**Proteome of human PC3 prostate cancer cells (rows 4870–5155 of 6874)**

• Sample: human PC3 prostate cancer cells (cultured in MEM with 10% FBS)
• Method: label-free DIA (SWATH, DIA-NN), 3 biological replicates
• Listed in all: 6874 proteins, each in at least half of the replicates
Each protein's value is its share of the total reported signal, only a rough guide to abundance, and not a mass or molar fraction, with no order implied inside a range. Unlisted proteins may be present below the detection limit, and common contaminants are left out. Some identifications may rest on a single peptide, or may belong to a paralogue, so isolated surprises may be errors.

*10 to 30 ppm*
ADA (Adenosine deaminase) [P00813]; AKAP17A (A-kinase anchor protein 17A) [Q02040]; ALG6 (Dolichyl pyrophosphate Man9GlcNAc2 alpha-1,3-glucosyltransferase) [Q9Y672]; ALKBH7 (Alpha-ketoglutarate-dependent dioxygenase alkB homolog 7, mitochondrial) [Q9BT30]; AP5M1 (AP-5 complex subunit mu-1) [Q9H0R1]; APH1A (Gamma-secretase subunit APH-1A) [Q96BI3]; APTX (Aprataxin) [Q7Z2E3]; ARHGEF37 (Rho guanine nucleotide exchange factor 37) [A1IGU5]; ARHGEF6 (Rho guanine nucleotide exchange factor 6) [Q15052]; ARK2N (Protein ARK2N) [Q96B23]; ARMT1 (Damage-control phosphatase ARMT1) [Q9H993]; ASCC1 (Activating signal cointegrator 1 complex subunit 1) [Q8N9N2].
ATP2C1 (Calcium-transporting ATPase type 2C member 1) [P98194]; ATP6V0A1 (V-type proton ATPase 116 kDa subunit a 1) [Q93050]; ATRN (Attractin) [O75882]; B4GALT1 (Beta-1,4-galactosyltransferase 1) [P15291]; BACC1 (BPTF-associated chromatin complex component 1) [Q8IXM2]; BACE2 (Beta-secretase 2) [Q9Y5Z0]; BID (BH3-interacting domain death agonist) [P55957]; BLOC1S5 (Biogenesis of lysosome-related organelles complex 1 subunit 5) [Q8TDH9]; BLTP3B (Bridge-like lipid transfer protein family member 3B) [A0JNW5]; BOLA1 (BolA-like protein 1) [Q9Y3E2]; BTN3A3 (Butyrophilin subfamily 3 member A3) [O00478]; C2CD5 (C2 domain-containing protein 5) [Q86YS7].
CABLES1 (CDK5 and ABL1 enzyme substrate 1) [Q8TDN4]; CADPS2 (Calcium-dependent secretion activator 2) [Q86UW7]; CAPN5 (Calpain-5) [O15484]; CASP6 (Caspase-6) [P55212]; CBLB (E3 ubiquitin-protein ligase CBL-B) [Q13191]; CBR4 (3-oxoacyl-[acyl-carrier-protein] reductase) [Q8N4T8]; CCDC137 (Coiled-coil domain-containing protein 137) [Q6PK04]; CCDC86 (Coiled-coil domain-containing protein 86) [Q9H6F5]; CDK12 (Cyclin-dependent kinase 12) [Q9NYV4]; CDK19 (Cyclin-dependent kinase 19) [Q9BWU1]; CDK7 (Cyclin-dependent kinase 7) [P50613]; CENPC (Centromere protein C) [Q03188].
CEP76 (Centrosomal protein of 76 kDa) [Q8TAP6]; CERS5 (Ceramide synthase 5) [Q8N5B7]; CHEK1 (Serine/threonine-protein kinase Chk1) [O14757]; CHPF2 (Chondroitin sulfate glucuronyltransferase) [Q9P2E5]; CHRM3 (Muscarinic acetylcholine receptor M3) [P20309]; CLN6 (Ceroid-lipofuscinosis neuronal protein 6) [Q9NWW5]; CNOT8 (CCR4-NOT transcription complex subunit 8) [Q9UFF9]; CNRIP1 (CB1 cannabinoid receptor-interacting protein 1) [Q96F85]; CPQ (Carboxypeptidase Q) [Q9Y646]; CREG1 (Protein CREG1) [O75629]; CRYBG3 (Very large A-kinase anchor protein) [Q68DQ2]; CTU1 (Cytoplasmic tRNA 2-thiolation protein 1) [Q7Z7A3].
CWC27 (Spliceosome-associated protein CWC27 homolog) [Q6UX04]; CYB5R4 (Cytochrome b5 reductase 4) [Q7L1T6]; DAXX (Death domain-associated protein 6) [Q9UER7]; DCAF11 (DDB1- and CUL4-associated factor 11) [Q8TEB1]; DCTN5 (Dynactin subunit 5) [Q9BTE1]; DDX28 (Probable ATP-dependent RNA helicase DDX28) [Q9NUL7]; DHX33 (ATP-dependent RNA helicase DHX33) [Q9H6R0]; DHX38 (Pre-mRNA-splicing factor ATP-dependent RNA helicase PRP16) [Q92620]; DHX57 (Putative ATP-dependent RNA helicase DHX57) [Q6P158]; DHX8 (ATP-dependent RNA helicase DHX8) [Q14562]; DIAPH2 (Protein diaphanous homolog 2) [O60879]; DNAJC1 (DnaJ homolog subfamily C member 1) [Q96KC8].
DNAJC16 (DnaJ homolog subfamily C member 16) [Q9Y2G8]; DPM3 (Dolichol-phosphate mannosyltransferase subunit 3) [Q9P2X0]; DUS2 (tRNA-dihydrouridine(20) synthase [NAD(P)+]-like) [Q9NX74]; DYRK1A (Dual specificity tyrosine-phosphorylation-regulated kinase 1A) [Q13627]; EEF2K (Eukaryotic elongation factor 2 kinase) [O00418]; ELL (RNA polymerase II elongation factor ELL) [P55199]; ENGASE (Cytosolic endo-beta-N-acetylglucosaminidase) [Q8NFI3]; EPS8 (Epidermal growth factor receptor kinase substrate 8) [Q12929]; ERBIN (Erbin) [Q96RT1]; ERCC6 (DNA excision repair protein ERCC-6) [Q03468]; ESRP1 (Epithelial splicing regulatory protein 1) [Q6NXG1]; FADS3 (Fatty acid desaturase 3) [Q9Y5Q0].
FAM241A (Uncharacterized protein FAM241A) [Q8N8J7]; FAM8A1 (Protein FAM8A1) [Q9UBU6]; FANCI (Fanconi anemia group I protein) [Q9NVI1]; FARS2 (Phenylalanine--tRNA ligase, mitochondrial) [O95363]; FBXO2 (F-box only protein 2) [Q9UK22]; FBXW9 (F-box/WD repeat-containing protein 9) [Q5XUX1]; FNDC3B (Fibronectin type III domain-containing protein 3B) [Q53EP0]; FRG1 (Protein FRG1) [Q14331]; FZD6 (Frizzled-6) [O60353]; GATAD2A (Transcriptional repressor p66-alpha) [Q86YP4]; GATC (Glutamyl-tRNA(Gln) amidotransferase subunit C, mitochondrial) [O43716]; GCHFR (GTP cyclohydrolase 1 feedback regulatory protein) [P30047].
GIGYF1 (GRB10-interacting GYF protein 1) [O75420]; GPAT3 (Glycerol-3-phosphate acyltransferase 3) [Q53EU6]; GPN3 (GPN-loop GTPase 3) [Q9UHW5]; GPR107 (Protein GPR107) [Q5VW38]; GPR39 (G-protein coupled receptor 39) [O43194]; GPRC5A (Retinoic acid-induced protein 3) [Q8NFJ5]; GPT2 (Alanine aminotransferase 2) [Q8TD30]; GRAMD2B (GRAM domain-containing protein 2B) [Q96HH9]; GSKIP (GSK3B-interacting protein) [Q9P0R6]; GTF2H4 (General transcription factor IIH subunit 4) [Q92759]; HDGFL3 (Hepatoma-derived growth factor-related protein 3) [Q9Y3E1]; HEATR3 (HEAT repeat-containing protein 3) [Q7Z4Q2].
HECTD4 (Probable E3 ubiquitin-protein ligase HECTD4) [Q9Y4D8]; HELZ (Probable helicase with zinc finger domain) [P42694]; HGFAC (Hepatocyte growth factor activator serine protease) [Q04756]; HUS1 (Checkpoint protein HUS1) [O60921]; HYCC1 (Hyccin) [Q9BYI3]; IFIT5 (Interferon-induced protein with tetratricopeptide repeats 5) [Q13325]; IFT74 (Intraflagellar transport protein 74 homolog) [Q96LB3]; INPP5K (Inositol polyphosphate 5-phosphatase K) [Q9BT40]; INTS12 (Integrator complex subunit 12) [Q96CB8]; INTS2 (Integrator complex subunit 2) [Q9H0H0]; INTS4 (Integrator complex subunit 4) [Q96HW7]; IPO13 (Importin-13) [O94829].
ISCA2 (Iron-sulfur cluster assembly 2 homolog, mitochondrial) [Q86U28]; ITFG1 (T-cell immunomodulatory protein) [Q8TB96]; KATNAL1 (Katanin p60 ATPase-containing subunit A-like 1) [Q9BW62]; KATNB1 (Katanin p80 WD40 repeat-containing subunit B1) [Q9BVA0]; KIF13B (Kinesin-like protein KIF13B) [Q9NQT8]; KIF1C (Kinesin-like protein KIF1C) [O43896]; KIFAP3 (Kinesin-associated protein 3) [Q92845]; LHPP (Phospholysine phosphohistidine inorganic pyrophosphate phosphatase) [Q9H008]; LONP2 (Lon protease homolog 2, peroxisomal) [Q86WA8]; LPAR1 (Lysophosphatidic acid receptor 1) [Q92633]; LYAR (Cell growth-regulating nucleolar protein) [Q9NX58]; LYSMD3 (LysM and putative peptidoglycan-binding domain-containing protein 3) [Q7Z3D4].
MAN2B2 (Epididymis-specific alpha-mannosidase) [Q9Y2E5]; MAPK4 (Mitogen-activated protein kinase 4) [P31152]; MCOLN1 (Mucolipin-1) [Q9GZU1]; MCUR1 (Mitochondrial calcium uniporter regulator 1) [Q96AQ8]; MED20 (Mediator of RNA polymerase II transcription subunit 20) [Q9H944]; MFAP1 (Microfibrillar-associated protein 1) [P55081]; MGAT5 (Alpha-1,6-mannosylglycoprotein 6-beta-N-acetylglucosaminyltransferase A) [Q09328]; MIB2 (E3 ubiquitin-protein ligase MIB2) [Q96AX9]; MICAL1 ([F-actin]-monooxygenase MICAL1) [Q8TDZ2]; MICU1 (Calcium uptake protein 1, mitochondrial) [Q9BPX6]; MIDEAS (Mitotic deacetylase-associated SANT domain protein) [Q6PJG2]; MNAT1 (CDK-activating kinase assembly factor MAT1) [P51948].
MON1A (Vacuolar fusion protein MON1 homolog A) [Q86VX9]; MORF4L1 (Mortality factor 4-like protein 1) [Q9UBU8]; MRGBP (MRG/MORF4L-binding protein) [Q9NV56]; MRPS12 (Small ribosomal subunit protein uS12m) [O15235]; MRPS14 (Small ribosomal subunit protein uS14m) [O60783]; MTG1 (Mitochondrial ribosome-associated GTPase 1) [Q9BT17]; MTM1 (Myotubularin) [Q13496]; MYL6B (Myosin light chain 6B) [P14649]; MYO19 (Unconventional myosin-XIX) [Q96H55]; N4BP1 (NEDD4-binding protein 1) [O75113]; NADK (NAD kinase) [O95544]; NCBP3 (Nuclear cap-binding protein subunit 3) [Q53F19].
NCK2 (Cytoplasmic protein NCK2) [O43639]; NELFE (Negative elongation factor E) [P18615]; NIPBL (Nipped-B-like protein) [Q6KC79]; NKIRAS2 (NF-kappa-B inhibitor-interacting Ras-like protein 2) [Q9NYR9]; NME6 (Nucleoside diphosphate kinase 6) [O75414]; NME7 (Nucleoside diphosphate kinase homolog 7) [Q9Y5B8]; NNMT (Nicotinamide N-methyltransferase) [P40261]; NOA1 (Nitric oxide-associated protein 1) [Q8NC60]; NOL11 (Nucleolar protein 11) [Q9H8H0]; NOL3 (Nucleolar protein 3) [O60936]; NOM1 (Nucleolar MIF4G domain-containing protein 1) [Q5C9Z4]; NR3C1 (Glucocorticoid receptor) [P04150].
NSUN4 (5-cytosine rRNA methyltransferase NSUN4) [Q96CB9]; NSUN5 (28S rRNA (cytosine-C(5))-methyltransferase) [Q96P11]; NUDT9 (ADP-ribose pyrophosphatase, mitochondrial) [Q9BW91]; NXN (Nucleoredoxin) [Q6DKJ4]; OPTN (Optineurin) [Q96CV9]; ORC4 (Origin recognition complex subunit 4) [O43929]; OSBPL6 (Oxysterol-binding protein-related protein 6) [Q9BZF3]; P4HTM (Transmembrane prolyl 4-hydroxylase) [Q9NXG6]; PARP4 (Protein mono-ADP-ribosyltransferase PARP4) [Q9UKK3]; PAWR (PRKC apoptosis WT1 regulator protein) [Q96IZ0]; PFDN1 (Prefoldin subunit 1) [O60925]; PGS1 (CDP-diacylglycerol--glycerol-3-phosphate 3-phosphatidyltransferase, mitochondrial) [Q32NB8].
PHACTR4 (Phosphatase and actin regulator 4) [Q8IZ21]; PHF3 (PHD finger protein 3) [Q92576]; PHF8 (Histone lysine demethylase PHF8) [Q9UPP1]; PIAS4 (E3 SUMO-protein ligase PIAS4) [Q8N2W9]; PIGO (GPI ethanolamine phosphate transferase 3, catalytic subunit) [Q8TEQ8]; PIKFYVE (1-phosphatidylinositol 3-phosphate 5-kinase) [Q9Y2I7]; PIP4K2A (Phosphatidylinositol 5-phosphate 4-kinase type-2 alpha) [P48426]; PIP4K2B (Phosphatidylinositol 5-phosphate 4-kinase type-2 beta) [P78356]; PISD (Phosphatidylserine decarboxylase proenzyme, mitochondrial) [Q9UG56]; PITPNM1 (Membrane-associated phosphatidylinositol transfer protein 1) [O00562]; PLEKHG3 (Pleckstrin homology domain-containing family G member 3) [A1L390]; PLEKHM2 (Pleckstrin homology domain-containing family M member 2) [Q8IWE5].
PLXNA1 (Plexin-A1) [Q9UIW2]; PM20D2 (Xaa-Arg dipeptidase) [Q8IYS1]; PMM1 (Phosphomannomutase 1) [Q92871]; PMS1 (PMS1 protein homolog 1) [P54277]; PNPLA4 (Patatin-like phospholipase domain-containing protein 4) [P41247]; POLG2 (DNA polymerase subunit gamma-2) [Q9UHN1]; POLR2J/POLR2J2/POLR2J3 (DNA-directed RNA polymerase II subunit RPB11-a) [P52435]; POLR3B (DNA-directed RNA polymerase III subunit RPC2) [Q9NW08]; POLR3E (DNA-directed RNA polymerase III subunit RPC5) [Q9NVU0]; POLR3F (DNA-directed RNA polymerase III subunit RPC6) [Q9H1D9]; POMGNT1 (Protein O-linked-mannose beta-1,2-N-acetylglucosaminyltransferase 1) [Q8WZA1]; PRC1 (Protein regulator of cytokinesis 1) [O43663].
PRDM10 (PR domain zinc finger protein 10) [Q9NQV6]; PRKD2 (Serine/threonine-protein kinase D2) [Q9BZL6]; PRMT6 (Protein arginine N-methyltransferase 6) [Q96LA8]; PRPF39 (Pre-mRNA-processing factor 39) [Q86UA1]; PTPN9 (Tyrosine-protein phosphatase non-receptor type 9) [P43378]; R3HCC1 (R3H and coiled-coil domain-containing protein 1) [Q9Y3T6]; RAB11FIP1 (Rab11 family-interacting protein 1) [Q6WKZ4]; RAB6D/RAB6C (Ras-related protein Rab-6D) [Q53S08]; RAP1GAP2 (Rap1 GTPase-activating protein 2) [Q684P5]; RBM19 (Probable RNA-binding protein 19) [Q9Y4C8]; RBM33 (RNA-binding protein 33) [Q96EV2]; RCOR3 (REST corepressor 3) [Q9P2K3].
RETREG3 (Reticulophagy regulator 3) [Q86VR2]; RHBDD2 (Rhomboid domain-containing protein 2) [Q6NTF9]; RHPN2 (Rhophilin-2) [Q8IUC4]; RLIG1 (RNA ligase 1) [Q8N999]; RMC1 (Regulator of MON1-CCZ1 complex) [Q96DM3]; RPL37 (Large ribosomal subunit protein eL37) [P61927]; RPRD2 (Regulation of nuclear pre-mRNA domain-containing protein 2) [Q5VT52]; RTF2 (Replication termination factor 2) [Q9BY42]; RTN4IP1 (NAD(P)H oxidoreductase RTN4IP1, mitochondrial) [Q8WWV3]; SEZ6L2 (Seizure 6-like protein 2) [Q6UXD5]; SFXN4 (Sideroflexin-4) [Q6P4A7]; SHCBP1 (SHC SH2 domain-binding protein 1) [Q8NEM2].
SIPA1L2 (Signal-induced proliferation-associated 1-like protein 2) [Q9P2F8]; SLC25A17 (Peroxisomal membrane protein PMP34) [O43808]; SLC25A21 (Mitochondrial 2-oxodicarboxylate carrier) [Q9BQT8]; SLC30A1 (Proton-coupled zinc antiporter SLC30A1) [Q9Y6M5]; SLC30A5 (Proton-coupled zinc antiporter SLC30A5) [Q8TAD4]; SLC30A6 (Zinc transporter 6) [Q6NXT4]; SLC39A11 (Zinc transporter ZIP11) [Q8N1S5]; SLC4A4 (Electrogenic sodium bicarbonate cotransporter 1) [Q9Y6R1]; SMAD1 (Mothers against decapentaplegic homolog 1) [Q15797]; SMARCD1 (SWI/SNF-related matrix-associated actin-dependent regulator of chromatin subfamily D member 1) [Q96GM5]; SMIM12 (Small integral membrane protein 12) [Q96EX1]; SNAP47 (Synaptosomal-associated protein 47) [Q5SQN1].
SPECC1L (Cytospin-A) [Q69YQ0]; SPG11 (Spatacsin) [Q96JI7]; SPOUT1 (28S rRNA (uridine-N(3))-methyltransferase) [Q5T280]; SRD5A3 (Polyprenal reductase) [Q9H8P0]; SRGAP1 (SLIT-ROBO Rho GTPase-activating protein 1) [Q7Z6B7]; SRGAP3 (SLIT-ROBO Rho GTPase-activating protein 3) [O43295]; SRPK2 (SRSF protein kinase 2) [P78362]; STAU2 (Double-stranded RNA-binding protein Staufen homolog 2) [Q9NUL3]; STXBP4 (Syntaxin-binding protein 4) [Q6ZWJ1]; SUGP1 (SURP and G-patch domain-containing protein 1) [Q8IWZ8]; SVIL (Supervillin) [O95425]; SYBU (Syntabulin) [Q9NX95].
TARBP1 (tRNA (guanosine(18)-2'-O)-methyltransferase TARBP1) [Q13395]; TBC1D10A (TBC1 domain family member 10A) [Q9BXI6]; TBC1D8 (TBC1 domain family member 8) [O95759]; TBL1X (F-box-like/WD repeat-containing protein TBL1X) [O60907]; TBPL1 (TATA box-binding protein-like 1) [P62380]; TFAP2A (Transcription factor AP-2-alpha) [P05549]; TJAP1 (Tight junction-associated protein 1) [Q5JTD0]; TMEM181 (Transmembrane protein 181) [Q9P2C4]; TMEM223 (Transmembrane protein 223) [A0PJW6]; TMEM268 (Transmembrane protein 268) [Q5VZI3]; TMEM59 (Transmembrane protein 59) [Q9BXS4]; TMPPE (Transmembrane protein with metallophosphoesterase domain) [Q6ZT21].
TRAF2 (TNF receptor-associated factor 2) [Q12933]; TRAF6 (TNF receptor-associated factor 6) [Q9Y4K3]; TRAPPC12 (Trafficking protein particle complex subunit 12) [Q8WVT3]; TRIM11 (E3 ubiquitin-protein ligase TRIM11) [Q96F44]; TRIM22 (E3 ubiquitin-protein ligase TRIM22) [Q8IYM9]; TRIM26 (Tripartite motif-containing protein 26) [Q12899]; TRIM32 (E3 ubiquitin-protein ligase TRIM32) [Q13049]; TRIM65 (E3 ubiquitin-protein ligase TRIM65) [Q6PJ69]; TRIO (Triple functional domain protein) [O75962]; TRMT2A (tRNA (uracil-5-)-methyltransferase homolog A) [Q8IZ69]; TSPYL5 (Testis-specific Y-encoded-like protein 5) [Q86VY4]; TSR2 (Pre-rRNA-processing protein TSR2 homolog) [Q969E8].
UBE3B (Ubiquitin-protein ligase E3B) [Q7Z3V4]; UBR2 (E3 ubiquitin-protein ligase UBR2) [Q8IWV8]; UFSP2 (Ufm1-specific protease 2) [Q9NUQ7]; UPRT (Uracil phosphoribosyltransferase homolog) [Q96BW1]; URB1 (Nucleolar pre-ribosomal-associated protein 1) [O60287]; USP27X/USP22 (Ubiquitin carboxyl-terminal hydrolase 27) [A6NNY8]; USP54 (Ubiquitin carboxyl-terminal hydrolase 54) [Q70EL1]; VAV2 (Guanine nucleotide exchange factor VAV2) [P52735]; VEZT (Vezatin) [Q9HBM0]; VHL (von Hippel-Lindau disease tumor suppressor) [P40337]; VIRMA (Protein virilizer homolog) [Q69YN4]; VMA22 (Vacuolar ATPase assembly protein VMA22) [Q96NT0].
WDR24 (GATOR2 complex protein WDR24) [Q96S15]; WDR54 (WD repeat-containing protein 54) [Q9H977]; WDR89 (WD repeat-containing protein 89) [Q96FK6]; WIPF2 (WAS/WASL-interacting protein family member 2) [Q8TF74]; WIZ (Protein Wiz) [O95785]; WRAP53 (Telomerase Cajal body protein 1) [Q9BUR4]; XRCC4 (DNA repair protein XRCC4) [Q13426]; ZMYND8 (MYND-type zinc finger-containing chromatin reader ZMYND8) [Q9ULU4]; ZNF318 (Zinc finger protein 318) [Q5VUA4]; ZNF346 (Zinc finger protein 346) [Q9UL40].